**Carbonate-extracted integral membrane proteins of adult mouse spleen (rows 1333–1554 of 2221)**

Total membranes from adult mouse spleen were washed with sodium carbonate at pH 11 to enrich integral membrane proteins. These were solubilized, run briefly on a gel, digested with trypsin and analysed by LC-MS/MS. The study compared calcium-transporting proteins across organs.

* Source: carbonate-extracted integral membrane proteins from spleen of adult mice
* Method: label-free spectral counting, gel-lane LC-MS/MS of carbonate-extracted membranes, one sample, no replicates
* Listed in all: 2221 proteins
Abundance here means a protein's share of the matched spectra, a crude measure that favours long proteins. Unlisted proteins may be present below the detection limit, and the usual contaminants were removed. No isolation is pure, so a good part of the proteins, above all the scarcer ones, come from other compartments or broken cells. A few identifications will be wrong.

| rank | gene | name | share (%) |
| --- | --- | --- | --- |
| 1333 | Ear6 | Ear6 protein | 0.021 |
| 1334 | Pnp | Purine nucleoside phosphorylase | 0.021 |
| 1335 | Acbd5 | Acyl-CoA-binding domain-containing protein 5 | 0.021 |
| 1336 | Arpc3 | Actin-related protein 2/3 complex subunit 3 | 0.021 |
| 1337 | Sucla2 | Succinate--CoA ligase [ADP-forming] subunit beta, mitochondrial | 0.021 |
| 1338 | Tagln2 | Transgelin-2 | 0.021 |
| 1339 | Clcc1 | Chloride channel CLIC-like protein 1 | 0.021 |
| 1340 | Poldip3 | Polymerase delta-interacting protein 3 | 0.021 |
| 1341 | Rab43 | Ras-related protein Rab-43 | 0.021 |
| 1342 | Cdipt | CDP-diacylglycerol--inositol 3-phosphatidyltransferase | 0.021 |
| 1343 | Rdh13 | Retinol dehydrogenase 13 | 0.021 |
| 1344 | Nxf1 | Nuclear RNA export factor 1 | 0.021 |
| 1345 | Use1 | Vesicle transport protein USE1 | 0.021 |
| 1346 | Lap3 | Cytosol aminopeptidase | 0.021 |
| 1347 | U2surp | U2 snRNP-associated SURP motif-containing protein | 0.021 |
| 1348 | Cuzd1 | CUB and zona pellucida-like domain-containing protein 1 | 0.021 |
| 1349 | Alg11 | GDP-Man:Man(3)GlcNAc(2)-PP-Dol alpha-1,2-mannosyltransferase | 0.021 |
| 1350 | Ly6d | Lymphocyte antigen 6D | 0.021 |
| 1351 | Mpc1 | Mitochondrial pyruvate carrier 1 | 0.021 |
| 1352 | Timp3 | Metalloproteinase inhibitor 3 | 0.021 |
| 1353 | Ca2 | Carbonic anhydrase 2 | 0.021 |
| 1354 | Sash3 | SAM and SH3 domain-containing protein 3 | 0.021 |
| 1355 | Opa3 | Optic atrophy 3 protein homolog | 0.021 |
| 1356 | Naalad2 | N-acetylated-alpha-linked acidic dipeptidase 2 | 0.021 |
| 1357 | Serpini2 | Serpin I2 | 0.018 |
| 1358 | Arhgap9 | ArhGAP9 | 0.018 |
| 1359 | Olfm4 | Olfactomedin-4 | 0.018 |
| 1360 | Gnpat | Dihydroxyacetone phosphate acyltransferase | 0.018 |
| 1361 | Lyz2 | Lysozyme C-2 | 0.018 |
| 1362 | Mccc1 | Methylcrotonoyl-CoA carboxylase subunit alpha, mitochondrial | 0.018 |
| 1363 | Sfxn5 | Sideroflexin-5 | 0.018 |
| 1364 | Maip1 | m-AAA protease-interacting protein 1, mitochondrial | 0.018 |
| 1365 | Lrrc32 | Transforming growth factor beta activator LRRC32 | 0.018 |
| 1366 | H1-0 | Histone H1.0 | 0.018 |
| 1367 | Plin3 | Perilipin-3 | 0.018 |
| 1368 | Snx6 | Sorting nexin-6 | 0.018 |
| 1369 | Psma3 | Proteasome subunit alpha type-3 | 0.018 |
| 1370 | Cyp1b1 | Cytochrome P450 1B1 | 0.018 |
| 1371 | Rpl34 | Large ribosomal subunit protein eL34 | 0.018 |
| 1372 | Rpl36a | Large ribosomal subunit protein eL42 | 0.018 |
| 1373 | Acaa1b | 3-ketoacyl-CoA thiolase B, peroxisomal | 0.018 |
| 1374 | H2az1 | Histone H2A.Z | 0.018 |
| 1375 | Rdh12 | Retinol dehydrogenase 12 | 0.018 |
| 1376 | Sf1 | Splicing factor 1 | 0.018 |
| 1377 | Paics | Bifunctional phosphoribosylaminoimidazole carboxylase/phosphoribosylaminoimidazole succinocarboxamide synthetase | 0.018 |
| 1378 | Slk | STE20-like serine/threonine-protein kinase | 0.018 |
| 1379 | Ssr3 | Translocon-associated protein subunit gamma | 0.018 |
| 1380 | Adgre4 | Adhesion G protein-coupled receptor E4 | 0.018 |
| 1381 | Dnajc3 | DnaJ homolog subfamily C member 3 | 0.018 |
| 1382 | Epcam | Epithelial cell adhesion molecule | 0.018 |
| 1383 | Fcgr4 | Low affinity immunoglobulin gamma Fc region receptor III-A | 0.018 |
| 1384 | Scamp2 | Secretory carrier-associated membrane protein 2 | 0.018 |
| 1385 | mKIAA0024 | Phosphatidylserine synthase | 0.018 |
| 1386 | Fcer2 | Low affinity immunoglobulin epsilon Fc receptor | 0.018 |
| 1387 | Dkc1 | H/ACA ribonucleoprotein complex subunit DKC1 | 0.018 |
| 1388 | Psmd3 | 26S proteasome non-ATPase regulatory subunit 3 | 0.018 |
| 1389 | Rgs19 | Regulator of G-protein signaling 19 | 0.018 |
| 1390 | Ddx46 | Probable ATP-dependent RNA helicase DDX46 | 0.018 |
| 1391 | Ywhae | 14-3-3 protein epsilon | 0.018 |
| 1392 | Rbm22 | Pre-mRNA-splicing factor RBM22 | 0.018 |
| 1393 | Coch | Cochlin | 0.018 |
| 1394 | Prg3 | Proteoglycan 3 | 0.018 |
| 1395 | Iqsec1 | IQ motif and SEC7 domain-containing protein 1 | 0.018 |
| 1396 | Lemd2 | LEM domain-containing protein 2 | 0.018 |
| 1397 | Nop16 | Nucleolar protein 16 | 0.018 |
| 1398 | Pacs1 | Phosphofurin acidic cluster sorting protein 1 | 0.018 |
| 1399 | Sp110 | Sp110 nuclear body protein | 0.018 |
| 1400 | Dennd2d | DENN domain-containing protein 2D | 0.018 |
| 1401 | Tuba4a | Tubulin alpha-4A chain | 0.018 |
| 1402 | Tbc1d10c | Carabin | 0.018 |
| 1403 | Ccz1 | Vacuolar fusion protein CCZ1 homolog | 0.018 |
| 1404 | Vwa5a | von Willebrand factor A domain-containing protein 5A | 0.018 |
| 1405 | Hk2 | Hexokinase-2 | 0.018 |
| 1406 | Pcbp1 | Poly(rC)-binding protein 1 | 0.018 |
| 1407 | Rer1 | Protein RER1 | 0.018 |
| 1408 | Akap1 | A-kinase anchor protein 1, mitochondrial | 0.018 |
| 1409 | Nid1 | Nidogen-1 | 0.018 |
| 1410 | Zc3h15 | Zinc finger CCCH domain-containing protein 15 | 0.018 |
| 1411 | Fcrl5 | Fc receptor-like protein 5 | 0.018 |
| 1412 | Ca1 | Carbonic anhydrase 1 | 0.018 |
| 1413 | Mavs | Mitochondrial antiviral-signaling protein | 0.018 |
| 1414 | Tor4a | Torsin-4A | 0.018 |
| 1415 | Dad1 | Dolichyl-diphosphooligosaccharide--protein glycosyltransferase subunit DAD1 | 0.018 |
| 1416 | Kidins220 | Kinase D-interacting substrate of 220 kDa | 0.018 |
| 1417 | Plscr1 | Phospholipid scramblase 1 | 0.018 |
| 1418 | Drg1 | Developmentally-regulated GTP-binding protein 1 | 0.018 |
| 1419 | Mprip | Myosin phosphatase Rho-interacting protein | 0.018 |
| 1420 | Plscr3 | Phospholipid scramblase 3 | 0.018 |
| 1421 | Micu1 | Calcium uptake protein 1, mitochondrial | 0.018 |
| 1422 | Arglu1 | Arginine and glutamate-rich protein 1 | 0.018 |
| 1423 | Metap1 | Methionine aminopeptidase 1 | 0.018 |
| 1424 | Atp5mj | ATP synthase F(0) complex subunit j, mitochondrial | 0.018 |
| 1425 | Mob3a | MOB kinase activator 3A | 0.018 |
| 1426 | Scarb1 | Scavenger receptor class B member 1 | 0.018 |
| 1427 | Ergic1 | Endoplasmic reticulum-Golgi intermediate compartment protein 1 | 0.018 |
| 1428 | Tmem109 | Voltage-gated monoatomic cation channel TMEM109 | 0.018 |
| 1429 | Ywhab | 14-3-3 protein beta/alpha | 0.018 |
| 1430 | Emc3 | ER membrane protein complex subunit 3 | 0.018 |
| 1431 | Dnaja3 | DnaJ homolog subfamily A member 3, mitochondrial | 0.018 |
| 1432 | Ccny | Cyclin-Y | 0.018 |
| 1433 | Tor1aip2 | Torsin-1A-interacting protein 2 | 0.018 |
| 1434 | Pigk | GPI-anchor transamidase | 0.018 |
| 1435 | Tmed5 | Transmembrane emp24 domain-containing protein 5 | 0.018 |
| 1436 | Icam2 | Intercellular adhesion molecule 2 | 0.018 |
| 1437 | Srp54 | Signal recognition particle subunit SRP54 | 0.018 |
| 1438 | Erap1 | Endoplasmic reticulum aminopeptidase 1 | 0.018 |
| 1439 | Htatip2 | Protein HTATIP2 | 0.018 |
| 1440 | Cenpv | Centromere protein V | 0.018 |
| 1441 | Rsl1d1 | Ribosomal L1 domain-containing protein 1 | 0.018 |
| 1442 | Esam | Endothelial cell-selective adhesion molecule | 0.018 |
| 1443 | Gpd1l | Glycerol-3-phosphate dehydrogenase 1-like protein | 0.018 |
| 1444 | Ecpas | Proteasome adapter and scaffold protein ECM29 | 0.018 |
| 1445 | Fhod1 | FH1/FH2 domain-containing protein 1 | 0.018 |
| 1446 | Rnh1 | Ribonuclease inhibitor | 0.018 |
| 1447 | Aldh6a1 | Methylmalonate-semialdehyde/malonate-semialdehyde dehydrogenase [acylating], mitochondrial | 0.018 |
| 1448 | Itsn2 | Intersectin-2 | 0.018 |
| 1449 | Cox7a2 | Cytochrome c oxidase subunit 7A2, mitochondrial | 0.018 |
| 1450 | Sdhd | Succinate dehydrogenase [ubiquinone] cytochrome b small subunit, mitochondrial | 0.018 |
| 1451 | Map7d1 | MAP7 domain-containing protein 1 | 0.018 |
| 1452 | Hnrnpl | Heterogeneous nuclear ribonucleoprotein L | 0.018 |
| 1453 | Lamp2 | Lysosome-associated membrane glycoprotein 2 | 0.018 |
| 1454 | Cbr1 | Carbonyl reductase [NADPH] 1 | 0.018 |
| 1455 | Git2 | ARF GTPase-activating protein GIT2 | 0.018 |
| 1456 | Tmcc3 | Transmembrane and coiled-coil domain protein 3 | 0.018 |
| 1457 | Psmb3 | Proteasome subunit beta type-3 | 0.018 |
| 1458 | Alg9 | Alpha-1,2-mannosyltransferase ALG9 | 0.018 |
| 1459 | Slc27a4 | Long-chain fatty acid transport protein 4 | 0.018 |
| 1460 | Rps20 | Small ribosomal subunit protein uS10 | 0.018 |
| 1461 | Mug1 | Murinoglobulin-1 | 0.018 |
| 1462 | F11r | Junctional adhesion molecule A | 0.018 |
| 1463 | Rpl22l1 | Ribosomal protein eL22-like 1 | 0.018 |
| 1464 | H2-M3 | Histocompatibility 2, M region locus 3 | 0.018 |
| 1465 | Tmem160 | Transmembrane protein 160 | 0.018 |
| 1466 | Anxa7 | Annexin A7 | 0.018 |
| 1467 | Wdr37 | WD repeat-containing protein 37 | 0.018 |
| 1468 | Lamtor2 | Ragulator complex protein LAMTOR2 | 0.018 |
| 1469 | Golga7 | Golgin subfamily A member 7 | 0.018 |
| 1470 | Dhcr7 | 7-dehydrocholesterol reductase | 0.018 |
| 1471 | P2ry12 | P2Y purinoceptor 12 | 0.018 |
| 1472 | Rpl22 | Large ribosomal subunit protein eL22 | 0.018 |
| 1473 | Emc10 | ER membrane protein complex subunit 10 | 0.018 |
| 1474 | Tmco1 | Calcium load-activated calcium channel | 0.018 |
| 1475 | Isg20 | Interferon-stimulated gene 20 kDa protein | 0.018 |
| 1476 | Slc38a5 | Sodium-coupled neutral amino acid transporter 5 | 0.018 |
| 1477 | Prpf38b | Pre-mRNA-splicing factor 38B | 0.018 |
| 1478 | Rtn3 | Reticulon-3 | 0.018 |
| 1479 | Cpsf7 | Cleavage and polyadenylation specificity factor subunit 7 | 0.018 |
| 1480 | Lrrc25 | Leucine-rich repeat-containing protein 25 | 0.018 |
| 1481 | Gstp1 | Glutathione S-transferase P 1 | 0.018 |
| 1482 | Upf1 | Regulator of nonsense transcripts 1 | 0.018 |
| 1483 | Chil3 | Chitinase-like protein 3 | 0.018 |
| 1484 | Tns1 | Tensin-1 | 0.018 |
| 1485 | Rpl35a | Large ribosomal subunit protein eL33 | 0.018 |
| 1486 | Psma2 | Proteasome subunit alpha type-2 | 0.018 |
| 1487 | Hexb | Beta-hexosaminidase subunit beta | 0.018 |
| 1488 | Slc25a42 | Mitochondrial coenzyme A transporter SLC25A42 | 0.018 |
| 1489 | Tor1aip1 | Torsin-1A-interacting protein 1 | 0.018 |
| 1490 | Dgkz | Diacylglycerol kinase zeta | 0.018 |
| 1491 | Hfe | Hereditary hemochromatosis protein homolog | 0.018 |
| 1492 | Taldo1 | Transaldolase | 0.018 |
| 1493 | Ap1g1 | AP-1 complex subunit gamma-1 | 0.018 |
| 1494 | Bzw1 | eIF5-mimic protein 2 | 0.018 |
| 1495 | Twf2 | Twinfilin-2 | 0.018 |
| 1496 | Ier3ip1 | Immediate early response 3-interacting protein 1 | 0.018 |
| 1497 | Stx6 | Syntaxin-6 | 0.018 |
| 1498 | Ube2j1 | Ubiquitin-conjugating enzyme E2 J1 | 0.018 |
| 1499 | Cyp4f3 | Cytochrome P450 4F3 | 0.018 |
| 1500 | Mpig6b | Megakaryocyte and platelet inhibitory receptor G6b | 0.018 |
| 1501 | Rps27l | Small ribosomal subunit protein eS27-like | 0.018 |
| 1502 | Calhm2 | Calcium homeostasis modulator protein 2 | 0.018 |
| 1503 | Emc2 | ER membrane protein complex subunit 2 | 0.018 |
| 1504 | Srd5a3 | Polyprenal reductase | 0.018 |
| 1505 | B4galt1 | Beta-1,4-galactosyltransferase 1 | 0.018 |
| 1506 | Slc9a1 | Sodium/hydrogen exchanger 1 | 0.018 |
| 1507 | Pdhb | Pyruvate dehydrogenase E1 component subunit beta, mitochondrial | 0.018 |
| 1508 | Ninj1 | Ninjurin-1 | 0.018 |
| 1509 | Acaa1a | 3-ketoacyl-CoA thiolase A, peroxisomal | 0.018 |
| 1510 | Fcer1g | High affinity immunoglobulin epsilon receptor subunit gamma | 0.018 |
| 1511 | Spn | Leukosialin | 0.018 |
| 1512 | Galnt3 | Polypeptide N-acetylgalactosaminyltransferase 3 | 0.018 |
| 1513 | Ndufa2 | NADH dehydrogenase [ubiquinone] 1 alpha subcomplex subunit 2 | 0.018 |
| 1514 | Tmt1a | UbiE1 | 0.018 |
| 1515 | Hccs | Holocytochrome c-type synthase | 0.018 |
| 1516 | Gpr108 | Protein GPR108 | 0.018 |
| 1517 | Gpr107 | Protein GPR107 | 0.015 |
| 1518 | Prkag1 | 5'-AMP-activated protein kinase subunit gamma-1 | 0.015 |
| 1519 | Nop58 | Nucleolar protein 58 | 0.015 |
| 1520 | Snap29 | Synaptosomal-associated protein 29 | 0.015 |
| 1521 | Dbt | Lipoamide acyltransferase component of branched-chain alpha-keto acid dehydrogenase complex, mitochondrial | 0.015 |
| 1522 | Parp14 | Protein mono-ADP-ribosyltransferase PARP14 | 0.015 |
| 1523 | Timm9 | Mitochondrial import inner membrane translocase subunit Tim9 | 0.015 |
| 1524 | Tmem256 | Transmembrane protein 256 | 0.015 |
| 1525 | Mfsd1 | Lysosomal dipeptide transporter MFSD1 | 0.015 |
| 1526 | Vsir | V-type immunoglobulin domain-containing suppressor of T-cell activation | 0.015 |
| 1527 | Enpp4 | Bis(5'-adenosyl)-triphosphatase enpp4 | 0.015 |
| 1528 | Trp53i11 | Tumor protein p53-inducible protein 11 | 0.015 |
| 1529 | Pitpnb | Phosphatidylinositol transfer protein beta isoform | 0.015 |
| 1530 | Park7 | Parkinson disease protein 7 homolog | 0.015 |
| 1531 | Nckap1l | Nck-associated protein 1-like | 0.015 |
| 1532 | Rab3gap2 | Rab3 GTPase-activating protein non-catalytic subunit | 0.015 |
| 1533 | Sgpp1 | Sphingosine-1-phosphate phosphatase 1 | 0.015 |
| 1534 | FAM120A | Constitutive coactivator of PPAR-gamma-like protein 1 | 0.015 |
| 1535 | Blk | Tyrosine-protein kinase Blk | 0.015 |
| 1536 | Psmb2 | Proteasome subunit beta type-2 | 0.015 |
| 1537 | Rpl29 | Large ribosomal subunit protein eL29 | 0.015 |
| 1538 | Tomm5 | Mitochondrial import receptor subunit TOM5 homolog | 0.015 |
| 1539 | Slc44a1 | Choline transporter-like protein 1 | 0.015 |
| 1540 | Uqcc1 | Ubiquinol-cytochrome c reductase complex assembly factor 1 | 0.015 |
| 1541 | Gng5 | Guanine nucleotide-binding protein G(I)/G(S)/G(O) subunit gamma-5 | 0.015 |
| 1542 | Bri3bp | BRI3-binding protein | 0.015 |
| 1543 | Tmcc2 | Transmembrane and coiled-coil domains protein 2 | 0.015 |
| 1544 | Ptpn9 | Tyrosine-protein phosphatase non-receptor type 9 | 0.015 |
| 1545 | Zg16 | Zymogen granule membrane protein 16 | 0.015 |
| 1546 | Exoc3l4 | Exocyst complex component 3-like protein 4 | 0.015 |
| 1547 | Numa1 | Nuclear mitotic apparatus protein 1 | 0.015 |
| 1548 | Arfgap1 | ADP-ribosylation factor GTPase-activating protein 1 | 0.015 |
| 1549 | Clpx | ATP-dependent clpX-like chaperone, mitochondrial | 0.015 |
| 1550 | Pitpnm1 | Membrane-associated phosphatidylinositol transfer protein 1 | 0.015 |
| 1551 | Dnm1 | Dynamin-1 | 0.015 |
| 1552 | Zdhhc20 | Palmitoyltransferase ZDHHC20 | 0.015 |
| 1553 | Pag1 | Phosphoprotein associated with glycosphingolipid-enriched microdomains 1 | 0.015 |
| 1554 | Msln | Mesothelin | 0.015 |